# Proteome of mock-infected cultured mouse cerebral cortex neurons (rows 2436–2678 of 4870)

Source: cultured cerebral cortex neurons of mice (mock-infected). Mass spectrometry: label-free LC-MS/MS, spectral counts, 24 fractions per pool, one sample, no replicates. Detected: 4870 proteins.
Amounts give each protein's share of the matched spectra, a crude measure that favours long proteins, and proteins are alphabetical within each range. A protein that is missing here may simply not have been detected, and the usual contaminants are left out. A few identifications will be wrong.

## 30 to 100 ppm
{"Gene name": "Aaas", "Accession": "P58742", "Protein": "Aladin"}
{"Gene name": "Abca3", "Accession": "Q8R420", "Protein": "Phospholipid-transporting ATPase ABCA3"}
{"Gene name": "Abl2", "Accession": "Q4JIM5", "Protein": "Tyrosine-protein kinase ABL2"}
{"Gene name": "Agap2", "Accession": "Q3UHD9", "Protein": "Arf-GAP with GTPase, ANK repeat and PH domain-containing protein 2"}
{"Gene name": "Akt2", "Accession": "Q60823", "Protein": "RAC-beta serine/threonine-protein kinase"}
{"Gene name": "Amer2", "Accession": "Q8CCJ4", "Protein": "APC membrane recruitment protein 2"}
{"Gene name": "Amfr", "Accession": "Q9R049", "Protein": "E3 ubiquitin-protein ligase AMFR"}
{"Gene name": "Anapc7", "Accession": "Q9WVM3", "Protein": "Anaphase-promoting complex subunit 7"}
{"Gene name": "Arhgdib", "Accession": "Q61599", "Protein": "Rho GDP-dissociation inhibitor 2"}
{"Gene name": "Arl2", "Accession": "Q9D0J4", "Protein": "ADP-ribosylation factor-like protein 2"}
{"Gene name": "Armc1", "Accession": "Q9D7A8", "Protein": "Armadillo repeat-containing protein 1"}
{"Gene name": "Asah1", "Accession": "Q9WV54", "Protein": "Acid ceramidase"}
{"Gene name": "Ascc2", "Accession": "Q91WR3", "Protein": "Activating signal cointegrator 1 complex subunit 2"}
{"Gene name": "Atg3", "Accession": "Q9CPX6", "Protein": "Ubiquitin-like-conjugating enzyme ATG3"}
{"Gene name": "Atg4b", "Accession": "Q8BGE6", "Protein": "Cysteine protease ATG4B"}
{"Gene name": "Atp5mg", "Accession": "Q9CPQ8", "Protein": "ATP synthase F(0) complex subunit g, mitochondrial"}
{"Gene name": "Bach2", "Accession": "P97303", "Protein": "Transcription regulator protein BACH2"}
{"Gene name": "Bckdha", "Accession": "P50136", "Protein": "2-oxoisovalerate dehydrogenase subunit alpha, mitochondrial"}
{"Gene name": "Bcl11a", "Accession": "Q9QYE3", "Protein": "BCL11 transcription factor A"}
{"Gene name": "Bola2", "Accession": "Q8BGS2", "Protein": "BolA-like protein 2"}
{"Gene name": "Brap", "Accession": "Q99MP8", "Protein": "BRCA1-associated protein"}
{"Gene name": "Brd8", "Accession": "Q8R3B7", "Protein": "Bromodomain-containing protein 8"}
{"Gene name": "Brd9", "Accession": "Q3UQU0", "Protein": "Bromodomain-containing protein 9"}
{"Gene name": "Btbd8", "Accession": "D3YUB6", "Protein": "BTB/POZ domain-containing protein 8"}
{"Gene name": "C2cd5", "Accession": "Q7TPS5", "Protein": "C2 domain-containing protein 5"}
{"Gene name": "Carm1", "Accession": "Q9WVG6", "Protein": "Histone-arginine methyltransferase CARM1"}
{"Gene name": "Cbl", "Accession": "P22682", "Protein": "E3 ubiquitin-protein ligase CBL"}
{"Gene name": "Cd200", "Accession": "O54901", "Protein": "OX-2 membrane glycoprotein"}
{"Gene name": "Cd2bp2", "Accession": "Q9CWK3", "Protein": "CD2 antigen cytoplasmic tail-binding protein 2"}
{"Gene name": "Cdc40", "Accession": "Q9DC48", "Protein": "Pre-mRNA-processing factor 17"}
{"Gene name": "Cdc73", "Accession": "Q8JZM7", "Protein": "Parafibromin"}
{"Gene name": "Cdk19", "Accession": "Q8BWD8", "Protein": "Cyclin-dependent kinase 19"}
{"Gene name": "Cdk4", "Accession": "P30285", "Protein": "Cyclin-dependent kinase 4"}
{"Gene name": "Cebpz", "Accession": "P53569", "Protein": "CCAAT/enhancer-binding protein zeta"}
{"Gene name": "Celsr2", "Accession": "Q9R0M0", "Protein": "Cadherin EGF LAG seven-pass G-type receptor 2"}
{"Gene name": "Celsr3", "Accession": "Q91ZI0", "Protein": "Cadherin EGF LAG seven-pass G-type receptor 3"}
{"Gene name": "Chp1", "Accession": "P61022", "Protein": "Calcineurin B homologous protein 1"}
{"Gene name": "Cisd1", "Accession": "Q91WS0", "Protein": "CDGSH iron-sulfur domain-containing protein 1"}
{"Gene name": "Clpb", "Accession": "Q60649", "Protein": "Mitochondrial disaggregase"}
{"Gene name": "Cnbp", "Accession": "P53996", "Protein": "CCHC-type zinc finger nucleic acid binding protein"}
{"Gene name": "Cnot10", "Accession": "Q8BH15", "Protein": "CCR4-NOT transcription complex subunit 10"}
{"Gene name": "Cnot3", "Accession": "Q8K0V4", "Protein": "CCR4-NOT transcription complex subunit 3"}
{"Gene name": "Cnpy3", "Accession": "Q9DAU1", "Protein": "Protein canopy homolog 3"}
{"Gene name": "Cog2", "Accession": "Q921L5", "Protein": "Conserved oligomeric Golgi complex subunit 2"}
{"Gene name": "Cops7a", "Accession": "Q9CZ04", "Protein": "COP9 signalosome complex subunit 7a"}
{"Gene name": "Cops7b", "Accession": "Q8BV13", "Protein": "COP9 signalosome complex subunit 7b"}
{"Gene name": "Cops8", "Accession": "Q8VBV7", "Protein": "COP9 signalosome complex subunit 8"}
{"Gene name": "Cpne1", "Accession": "Q8C166", "Protein": "Copine-1"}
{"Gene name": "Crocc", "Accession": "Q8CJ40", "Protein": "Rootletin"}
{"Gene name": "Ctps2", "Accession": "P70303", "Protein": "CTP synthase 2"}
{"Gene name": "Cul4a", "Accession": "Q3TCH7", "Protein": "Cullin-4A"}
{"Gene name": "Cwc15", "Accession": "Q9JHS9", "Protein": "Spliceosome-associated protein CWC15 homolog"}
{"Gene name": "Dbr1", "Accession": "Q923B1", "Protein": "Lariat debranching enzyme"}
{"Gene name": "Dcun1d1", "Accession": "Q9QZ73", "Protein": "DCN1-like protein 1"}
{"Gene name": "Ddx27", "Accession": "Q921N6", "Protein": "Probable ATP-dependent RNA helicase DDX27"}
{"Gene name": "Ddx41", "Accession": "Q91VN6", "Protein": "Probable ATP-dependent RNA helicase DDX41"}
{"Gene name": "Dgke", "Accession": "Q9R1C6", "Protein": "Diacylglycerol kinase epsilon"}
{"Gene name": "Dhrs13", "Accession": "Q5SS80", "Protein": "Dehydrogenase/reductase SDR family member 13"}
{"Gene name": "Dner", "Accession": "Q8JZM4", "Protein": "Delta and Notch-like epidermal growth factor-related receptor"}
{"Gene name": "Ech1", "Accession": "O35459", "Protein": "Delta(3,5)-Delta(2,4)-dienoyl-CoA isomerase, mitochondrial"}
{"Gene name": "Eif4e", "Accession": "P63073", "Protein": "Eukaryotic translation initiation factor 4E"}
{"Gene name": "Elp4", "Accession": "Q9ER73", "Protein": "Elongator complex protein 4"}
{"Gene name": "Epha4", "Accession": "Q03137", "Protein": "Ephrin type-A receptor 4"}
{"Gene name": "Faap100", "Accession": "A2ACJ2", "Protein": "Fanconi anemia core complex-associated protein 100"}
{"Gene name": "Fads2", "Accession": "Q9Z0R9", "Protein": "Acyl-CoA 6-desaturase"}
{"Gene name": "Fam3c", "Accession": "Q91VU0", "Protein": "Protein FAM3C"}
{"Gene name": "Fbxo22", "Accession": "Q78JE5", "Protein": "F-box only protein 22"}
{"Gene name": "Fbxo41", "Accession": "Q6NS60", "Protein": "F-box only protein 41"}
{"Gene name": "Fhip2a", "Accession": "Q8CDM8", "Protein": "FHF complex subunit HOOK interacting protein 2A"}
{"Gene name": "Galk1", "Accession": "Q9R0N0", "Protein": "Galactokinase"}
{"Gene name": "Gatm", "Accession": "Q9D964", "Protein": "Glycine amidinotransferase, mitochondrial"}
{"Gene name": "Gba2", "Accession": "Q69ZF3", "Protein": "Non-lysosomal glucosylceramidase"}
{"Gene name": "Gclc", "Accession": "P97494", "Protein": "Glutamate--cysteine ligase catalytic subunit"}
{"Gene name": "Gda", "Accession": "Q9R111", "Protein": "Guanine deaminase"}
{"Gene name": "Gga3", "Accession": "Q8BMI3", "Protein": "ADP-ribosylation factor-binding protein GGA3"}
{"Gene name": "Ggt7", "Accession": "Q99JP7", "Protein": "Glutathione hydrolase 7"}
{"Gene name": "Gipc1", "Accession": "Q9Z0G0", "Protein": "PDZ domain-containing protein GIPC1"}
{"Gene name": "Glmn", "Accession": "Q8BZM1", "Protein": "Glomulin"}
{"Gene name": "Gnaz", "Accession": "O70443", "Protein": "Guanine nucleotide-binding protein G(z) subunit alpha"}
{"Gene name": "Gnb4", "Accession": "P29387", "Protein": "Guanine nucleotide-binding protein subunit beta-4"}
{"Gene name": "Gnl2", "Accession": "Q99LH1", "Protein": "Nucleolar GTP-binding protein 2"}
{"Gene name": "Golga1", "Accession": "Q9CW79", "Protein": "Golgin subfamily A member 1"}
{"Gene name": "Gopc", "Accession": "Q8BH60", "Protein": "Golgi-associated PDZ and coiled-coil motif-containing protein"}
{"Gene name": "Gsdme", "Accession": "Q9Z2D3", "Protein": "Gasdermin-E"}
{"Gene name": "Gtf2f2", "Accession": "Q8R0A0", "Protein": "General transcription factor IIF subunit 2"}
{"Gene name": "Hars2", "Accession": "Q99KK9", "Protein": "Histidine--tRNA ligase, mitochondrial"}
{"Gene name": "Hibch", "Accession": "Q8QZS1", "Protein": "3-hydroxyisobutyryl-CoA hydrolase, mitochondrial"}
{"Gene name": "Hid1", "Accession": "Q8R1F6", "Protein": "Protein HID1"}
{"Gene name": "Hook1", "Accession": "Q8BIL5", "Protein": "Protein Hook homolog 1"}
{"Gene name": "Igbp1", "Accession": "Q61249", "Protein": "Immunoglobulin-binding protein 1"}
{"Gene name": "Ipo11", "Accession": "Q8K2V6", "Protein": "Importin-11"}
{"Gene name": "Iqgap2", "Accession": "Q3UQ44", "Protein": "Ras GTPase-activating-like protein IQGAP2"}
{"Gene name": "Itga6", "Accession": "Q61739", "Protein": "Integrin alpha-6"}
{"Gene name": "Itgav", "Accession": "P43406", "Protein": "Integrin alpha-V"}
{"Gene name": "Kdm5c", "Accession": "P41230", "Protein": "Lysine-specific demethylase 5C"}
{"Gene name": "Kpna6", "Accession": "O35345", "Protein": "Importin subunit alpha-7"}
{"Gene name": "Lamp1", "Accession": "P11438", "Protein": "Lysosome-associated membrane glycoprotein 1"}
{"Gene name": "Ldb1", "Accession": "P70662", "Protein": "LIM domain-binding protein 1"}
{"Gene name": "Leo1", "Accession": "Q5XJE5", "Protein": "RNA polymerase-associated protein LEO1"}
{"Gene name": "Lnpk", "Accession": "Q7TQ95", "Protein": "Endoplasmic reticulum junction formation protein lunapark"}
{"Gene name": "Lonp2", "Accession": "Q9DBN5", "Protein": "Lon protease homolog 2, peroxisomal"}
{"Gene name": "Macrod2", "Accession": "Q3UYG8", "Protein": "ADP-ribose glycohydrolase MACROD2"}
{"Gene name": "Map1lc3a", "Accession": "Q91VR7", "Protein": "Microtubule-associated protein 1 light chain 3 alpha"}
{"Gene name": "Mdp1", "Accession": "Q9D967", "Protein": "Magnesium-dependent phosphatase 1"}
{"Gene name": "Med14", "Accession": "A2ABV5", "Protein": "Mediator of RNA polymerase II transcription subunit 14"}
{"Gene name": "Mettl3", "Accession": "Q8C3P7", "Protein": "N(6)-adenosine-methyltransferase catalytic subunit METTL3"}
{"Gene name": "MFAP1_MOUSE", "Accession": "MFAP1_MOUSE", "Protein": "Microfibrillar-associated protein 1"}
{"Gene name": "Minpp1", "Accession": "Q9Z2L6", "Protein": "Multiple inositol polyphosphate phosphatase 1"}
{"Gene name": "Mkln1", "Accession": "O89050", "Protein": "Muskelin"}
{"Gene name": "Mogs", "Accession": "Q80UM7", "Protein": "Mannosyl-oligosaccharide glucosidase"}
{"Gene name": "Mphosph10", "Accession": "Q810V0", "Protein": "U3 small nucleolar ribonucleoprotein protein MPP10"}
{"Gene name": "Mrpl13", "Accession": "Q9D1P0", "Protein": "Large ribosomal subunit protein uL13m"}
{"Gene name": "Mrpl15", "Accession": "Q9CPR5", "Protein": "Large ribosomal subunit protein uL15m"}
{"Gene name": "Mrpl37", "Accession": "Q921S7", "Protein": "Large ribosomal subunit protein mL37"}
{"Gene name": "Mrps5", "Accession": "Q99N87", "Protein": "Small ribosomal subunit protein uS5m"}
{"Gene name": "Mtss2", "Accession": "Q6P9S0", "Protein": "Protein MTSS 2"}
{"Gene name": "Mtx2", "Accession": "O88441", "Protein": "Metaxin-2"}
{"Gene name": "Ncoa1", "Accession": "P70365", "Protein": "Nuclear receptor coactivator 1"}
{"Gene name": "Ncor2", "Accession": "Q9WU42", "Protein": "Nuclear receptor corepressor 2"}
{"Gene name": "Ndufs7", "Accession": "Q9DC70", "Protein": "NADH dehydrogenase [ubiquinone] iron-sulfur protein 7, mitochondrial"}
{"Gene name": "Necap1", "Accession": "Q9CR95", "Protein": "Adaptin ear-binding coat-associated protein 1"}
{"Gene name": "Negr1", "Accession": "Q80Z24", "Protein": "Neuronal growth regulator 1"}
{"Gene name": "Nfia", "Accession": "Q02780", "Protein": "Nuclear factor 1 A-type"}
{"Gene name": "Nhlrc2", "Accession": "Q8BZW8", "Protein": "NHL repeat-containing protein 2"}
{"Gene name": "Nol9", "Accession": "Q3TZX8", "Protein": "Polynucleotide 5'-hydroxyl-kinase NOL9"}
{"Gene name": "Nudcd2", "Accession": "Q9CQ48", "Protein": "NudC domain-containing protein 2"}
{"Gene name": "Nup54", "Accession": "Q8BTS4", "Protein": "Nuclear pore complex protein Nup54"}
{"Gene name": "Nup88", "Accession": "Q8CEC0", "Protein": "Nuclear pore complex protein Nup88"}
{"Gene name": "Osbpl2", "Accession": "Q8BX94", "Protein": "Oxysterol-binding protein-related protein 2"}
{"Gene name": "Osbpl9", "Accession": "A2A8Z1", "Protein": "Oxysterol-binding protein-related protein 9"}
{"Gene name": "Otud6b", "Accession": "Q8K2H2", "Protein": "Deubiquitinase OTUD6B"}
{"Gene name": "Pdcd4", "Accession": "Q61823", "Protein": "Programmed cell death protein 4"}
{"Gene name": "Pdhx", "Accession": "Q8BKZ9", "Protein": "Pyruvate dehydrogenase protein X component, mitochondrial"}
{"Gene name": "Pdpk1", "Accession": "Q9Z2A0", "Protein": "3-phosphoinositide-dependent protein kinase 1"}
{"Gene name": "Pdpr", "Accession": "Q7TSQ8", "Protein": "Pyruvate dehydrogenase phosphatase regulatory subunit, mitochondrial"}
{"Gene name": "Pelo", "Accession": "Q80X73", "Protein": "Protein pelota homolog"}
{"Gene name": "Pmvk", "Accession": "Q9D1G2", "Protein": "Phosphomevalonate kinase"}
{"Gene name": "Pnpt1", "Accession": "Q8K1R3", "Protein": "Polyribonucleotide nucleotidyltransferase 1, mitochondrial"}
{"Gene name": "Polb", "Accession": "Q8K409", "Protein": "DNA polymerase beta"}
{"Gene name": "Poldip2", "Accession": "Q91VA6", "Protein": "Polymerase delta-interacting protein 2"}
{"Gene name": "Ppip5k2", "Accession": "Q6ZQB6", "Protein": "Inositol hexakisphosphate and diphosphoinositol-pentakisphosphate kinase 2"}
{"Gene name": "Ppp1r10", "Accession": "Q80W00", "Protein": "Serine/threonine-protein phosphatase 1 regulatory subunit 10"}
{"Gene name": "Ppp1r18", "Accession": "Q8BQ30", "Protein": "Phostensin"}
{"Gene name": "Ppp4c", "Accession": "P97470", "Protein": "Serine/threonine-protein phosphatase 4 catalytic subunit"}
{"Gene name": "Prickle2", "Accession": "Q80Y24", "Protein": "Prickle-like protein 2"}
{"Gene name": "Prkaa1", "Accession": "Q5EG47", "Protein": "5'-AMP-activated protein kinase catalytic subunit alpha-1"}
{"Gene name": "Prkaca", "Accession": "P05132", "Protein": "cAMP-dependent protein kinase catalytic subunit alpha"}
{"Gene name": "Prkra", "Accession": "Q9WTX2", "Protein": "Interferon-inducible double-stranded RNA-dependent protein kinase activator A"}
{"Gene name": "Prpf40b", "Accession": "Q80W14", "Protein": "Pre-mRNA-processing factor 40 homolog B"}
{"Gene name": "Psd", "Accession": "Q5DTT2", "Protein": "PH and SEC7 domain-containing protein 1"}
{"Gene name": "Ptk7", "Accession": "Q8BKG3", "Protein": "Inactive tyrosine-protein kinase 7"}
{"Gene name": "Ptpra", "Accession": "P18052", "Protein": "Receptor-type tyrosine-protein phosphatase alpha"}
{"Gene name": "Rab11fip5", "Accession": "Q8R361", "Protein": "Rab11 family-interacting protein 5"}
{"Gene name": "Rab23", "Accession": "P35288", "Protein": "Ras-related protein Rab-23"}
{"Gene name": "Rab31", "Accession": "Q921E2", "Protein": "Ras-related protein Rab-31"}
{"Gene name": "Rab3b", "Accession": "Q9CZT8", "Protein": "Ras-related protein Rab-3B"}
{"Gene name": "Rab3gap2", "Accession": "Q8BMG7", "Protein": "Rab3 GTPase-activating protein non-catalytic subunit"}
{"Gene name": "Rab4b", "Accession": "Q91ZR1", "Protein": "Ras-related protein Rab-4B"}
{"Gene name": "Rabep2", "Accession": "Q91WG2", "Protein": "Rab GTPase-binding effector protein 2"}
{"Gene name": "Rabgef1", "Accession": "Q9JM13", "Protein": "Rab5 GDP/GTP exchange factor"}
{"Gene name": "Rai14", "Accession": "Q9EP71", "Protein": "Ankycorbin"}
{"Gene name": "Ralgapa1", "Accession": "Q6GYP7", "Protein": "Ral GTPase-activating protein subunit alpha-1"}
{"Gene name": "Rbbp5", "Accession": "Q8BX09", "Protein": "Retinoblastoma-binding protein 5"}
{"Gene name": "Rbm12b1/Rbm12b2", "Accession": "Q80YR9", "Protein": "RNA-binding protein 12B-A"}
{"Gene name": "Rbm27", "Accession": "Q5SFM8", "Protein": "RNA-binding protein 27"}
{"Gene name": "Rbm5", "Accession": "Q91YE7", "Protein": "RNA-binding protein 5"}
{"Gene name": "Rbm8a", "Accession": "Q9CWZ3", "Protein": "RNA-binding protein 8A"}
{"Gene name": "Rfc2", "Accession": "Q9WUK4", "Protein": "Replication factor C subunit 2"}
{"Gene name": "Rnaseh2a", "Accession": "Q9CWY8", "Protein": "Ribonuclease H2 subunit A"}
{"Gene name": "Robo1", "Accession": "O89026", "Protein": "Roundabout homolog 1"}
{"Gene name": "Rpa2", "Accession": "Q62193", "Protein": "Replication protein A 32 kDa subunit"}
{"Gene name": "Rpl36a", "Accession": "P83882", "Protein": "Large ribosomal subunit protein eL42"}
{"Gene name": "Rps27", "Accession": "Q6ZWU9", "Protein": "Small ribosomal subunit protein eS27"}
{"Gene name": "Rras2", "Accession": "P62071", "Protein": "Ras-related protein R-Ras2"}
{"Gene name": "Rrp1", "Accession": "P56183", "Protein": "Ribosomal RNA processing protein 1 homolog A"}
{"Gene name": "Rrp9", "Accession": "Q91WM3", "Protein": "U3 small nucleolar RNA-interacting protein 2"}
{"Gene name": "Sec24a", "Accession": "Q3U2P1", "Protein": "Protein transport protein Sec24A"}
{"Gene name": "Seh1l", "Accession": "Q8R2U0", "Protein": "Nucleoporin SEH1"}
{"Gene name": "Selenof", "Accession": "Q9ERR7", "Protein": "Selenoprotein F"}
{"Gene name": "Sez6", "Accession": "Q7TSK2", "Protein": "Seizure protein 6"}
{"Gene name": "Sf3b5", "Accession": "Q923D4", "Protein": "Splicing factor 3B subunit 5"}
{"Gene name": "Sfswap", "Accession": "Q3USH5", "Protein": "Splicing factor, suppressor of white-apricot homolog"}
{"Gene name": "Sgtb", "Accession": "Q8VD33", "Protein": "Small glutamine-rich tetratricopeptide repeat-containing protein beta"}
{"Gene name": "Shprh", "Accession": "Q7TPQ3", "Protein": "E3 ubiquitin-protein ligase SHPRH"}
{"Gene name": "Sipa1l1", "Accession": "Q8C0T5", "Protein": "Signal-induced proliferation-associated 1-like protein 1"}
{"Gene name": "Slc12a5", "Accession": "Q91V14", "Protein": "Solute carrier family 12 member 5"}
{"Gene name": "Slc1a2", "Accession": "P43006", "Protein": "Excitatory amino acid transporter 2"}
{"Gene name": "Slc25a25", "Accession": "A2ASZ8", "Protein": "Mitochondrial adenyl nucleotide antiporter SLC25A25"}
{"Gene name": "Slirp", "Accession": "Q9D8T7", "Protein": "SRA stem-loop-interacting RNA-binding protein, mitochondrial"}
{"Gene name": "Snrpa", "Accession": "Q62189", "Protein": "U1 small nuclear ribonucleoprotein A"}
{"Gene name": "Snrpc", "Accession": "Q62241", "Protein": "U1 small nuclear ribonucleoprotein C"}
{"Gene name": "Snx15", "Accession": "Q91WE1", "Protein": "Sorting nexin-15"}
{"Gene name": "Snx30", "Accession": "Q8CE50", "Protein": "Sorting nexin-30"}
{"Gene name": "Snx4", "Accession": "Q91YJ2", "Protein": "Sorting nexin-4"}
{"Gene name": "Snx5", "Accession": "Q9D8U8", "Protein": "Sorting nexin-5"}
{"Gene name": "Sos1", "Accession": "Q62245", "Protein": "Son of sevenless homolog 1"}
{"Gene name": "Sox5/Sox6", "Accession": "P35710", "Protein": "Transcription factor SOX-5"}
{"Gene name": "Sqle", "Accession": "P52019", "Protein": "Squalene monooxygenase"}
{"Gene name": "Srr", "Accession": "Q9QZX7", "Protein": "Serine racemase"}
{"Gene name": "Ssr4", "Accession": "Q62186", "Protein": "Translocon-associated protein subunit delta"}
{"Gene name": "Stat3", "Accession": "P42227", "Protein": "Signal transducer and activator of transcription 3"}
{"Gene name": "Stn1", "Accession": "Q8K2X3", "Protein": "CST complex subunit STN1"}
{"Gene name": "Stx6", "Accession": "Q9JKK1", "Protein": "Syntaxin-6"}
{"Gene name": "Tbc1d10b", "Accession": "Q8BHL3", "Protein": "TBC1 domain family member 10B"}
{"Gene name": "Tbc1d13", "Accession": "Q8R3D1", "Protein": "TBC1 domain family member 13"}
{"Gene name": "Tcf25", "Accession": "Q8R3L2", "Protein": "Ribosome quality control complex subunit TCF25"}
{"Gene name": "Tdg", "Accession": "P56581", "Protein": "G/T mismatch-specific thymine DNA glycosylase"}
{"Gene name": "Tecr", "Accession": "Q9CY27", "Protein": "Very-long-chain enoyl-CoA reductase"}
{"Gene name": "Tex10", "Accession": "Q3URQ0", "Protein": "Testis-expressed protein 10"}
{"Gene name": "Tgfbrap1", "Accession": "Q3UR70", "Protein": "Transforming growth factor-beta receptor-associated protein 1"}
{"Gene name": "Thnsl1", "Accession": "Q8BH55", "Protein": "Threonine synthase-like 1"}
{"Gene name": "Thoc6", "Accession": "Q5U4D9", "Protein": "THO complex subunit 6 homolog"}
{"Gene name": "Tial1", "Accession": "P70318", "Protein": "Nucleolysin TIAR"}
{"Gene name": "Tle3", "Accession": "Q08122", "Protein": "Transducin-like enhancer protein 3"}
{"Gene name": "Tmem132a", "Accession": "Q922P8", "Protein": "Transmembrane protein 132A"}
{"Gene name": "Toe1", "Accession": "Q9D2E2", "Protein": "Target of EGR1 protein 1"}
{"Gene name": "Trappc12", "Accession": "Q8K2L8", "Protein": "Trafficking protein particle complex subunit 12"}
{"Gene name": "Ttc1", "Accession": "Q91Z38", "Protein": "Tetratricopeptide repeat protein 1"}
{"Gene name": "Ttl", "Accession": "P38585", "Protein": "Tubulin--tyrosine ligase"}
{"Gene name": "Tubgcp3", "Accession": "P58854", "Protein": "Gamma-tubulin complex component 3"}
{"Gene name": "Tut4", "Accession": "B2RX14", "Protein": "Terminal uridylyltransferase 4"}
{"Gene name": "Ube2d3", "Accession": "P61079", "Protein": "Ubiquitin-conjugating enzyme E2 D3"}
{"Gene name": "Ubl4a", "Accession": "P21126", "Protein": "Ubiquitin-like protein 4A"}
{"Gene name": "Ubqln4", "Accession": "Q99NB8", "Protein": "Ubiquilin-4"}
{"Gene name": "Unc119", "Accession": "Q9Z2R6", "Protein": "Protein unc-119 homolog A"}
{"Gene name": "Usp3", "Accession": "Q91W36", "Protein": "Ubiquitin carboxyl-terminal hydrolase 3"}
{"Gene name": "Utp14a", "Accession": "Q640M1", "Protein": "U3 small nucleolar RNA-associated protein 14 homolog A"}
{"Gene name": "Vldlr", "Accession": "P98156", "Protein": "Very low-density lipoprotein receptor"}
{"Gene name": "Vps13c", "Accession": "Q8BX70", "Protein": "Intermembrane lipid transfer protein VPS13C"}
{"Gene name": "Vps4a", "Accession": "Q8VEJ9", "Protein": "Vacuolar protein sorting-associated protein 4A"}
{"Gene name": "Wapl", "Accession": "Q65Z40", "Protein": "Wings apart-like protein homolog"}
{"Gene name": "Washc4", "Accession": "Q3UMB9", "Protein": "WASH complex subunit 4"}
{"Gene name": "Wdr3", "Accession": "Q8BHB4", "Protein": "WD repeat-containing protein 3"}
{"Gene name": "Yars2", "Accession": "Q8BYL4", "Protein": "Tyrosine--tRNA ligase, mitochondrial"}
{"Gene name": "Ythdf1", "Accession": "P59326", "Protein": "YTH domain-containing family protein 1"}
{"Gene name": "Zc3h18", "Accession": "Q0P678", "Protein": "Zinc finger CCCH domain-containing protein 18"}
{"Gene name": "Zfp292", "Accession": "Q9Z2U2", "Protein": "Zinc finger protein 292"}
{"Gene name": "Zfp37", "Accession": "P17141", "Protein": "Zinc finger protein 37"}
{"Gene name": "Zfpl1", "Accession": "Q9DB43", "Protein": "Zinc finger protein-like 1"}
{"Gene name": "Znf148", "Accession": "Q61624", "Protein": "Zinc finger protein 148"}
{"Gene name": "Znf22", "Accession": "Q9ERU3", "Protein": "Zinc finger protein 22"}
{"Gene name": "Zranb2", "Accession": "Q9R020", "Protein": "Zinc finger Ran-binding domain-containing protein 2"}
{"Gene name": "Zw10", "Accession": "O54692", "Protein": "Centromere/kinetochore protein zw10 homolog"}